**N(alpha)-acetyltransferase 25, NatB auxiliary subunit (NAA25), Gallus gallus**

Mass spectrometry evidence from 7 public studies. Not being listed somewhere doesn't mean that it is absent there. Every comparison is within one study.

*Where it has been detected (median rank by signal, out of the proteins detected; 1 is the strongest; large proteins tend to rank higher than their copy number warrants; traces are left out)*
DT40 cells — no. 850 of 5100 (2 studies, 570 to 1100)
chondrogenic micromass culture — no. 1200 of 5900 (1 study)
midbrain — no. 1700 of 5800 (1 study)
liver — no. 1900 of 5300 (1 study)
brain — no. 2700 of 6300 (1 study)
bursa of Fabricius (Gallus gallus with Reticuloendotheliosis virus) — no. 3100 of 5600 (1 study)